## Glycolipid transfer protein (GLTP), Bos taurus

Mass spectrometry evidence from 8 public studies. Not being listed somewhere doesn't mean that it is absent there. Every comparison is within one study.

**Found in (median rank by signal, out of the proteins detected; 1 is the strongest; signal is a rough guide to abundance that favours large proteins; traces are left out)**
- submandibular gland  no. 720 of 3100 (1 study)
- cerebral cortex  no. 560 of 1200 (1 study)
- granulosa cells  no. 1500 of 4100 (1 study)
- kidney  no. 2300 of 5200 (1 study)
- arcuate nucleus  no. 2200 of 4300 (1 study)
- rumen epithelium  no. 1800 of 3000 (1 study)
- anterior pituitary  no. 2500 of 3800 (1 study)

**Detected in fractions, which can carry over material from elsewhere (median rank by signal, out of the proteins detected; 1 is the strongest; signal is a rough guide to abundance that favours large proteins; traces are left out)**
- lens cortex, insoluble fraction  no. 240 of 1200 (1 study)

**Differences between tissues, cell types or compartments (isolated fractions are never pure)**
- outer cortex region 1 vs outer cortex region 2 — insoluble fraction of lens cortex fiber cells from bovine lenses — 2.8× lower (n=4)